**PFDN2, Uncharacterized protein in Cavia porcellus [A0A286Y0R6]**

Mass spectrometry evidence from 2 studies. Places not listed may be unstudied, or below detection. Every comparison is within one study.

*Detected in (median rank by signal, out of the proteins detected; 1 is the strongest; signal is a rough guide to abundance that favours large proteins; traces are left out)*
retina  rank 1800 of 6600 (1 study)
sclera  rank 2300 of 6100 (1 study)
choroid  rank 2500 of 6700 (1 study)

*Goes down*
aortic constriction plus isoproterenol heart failure vs sham control — left ventricle free wall of guinea pig hearts — 1.3-fold (n=4)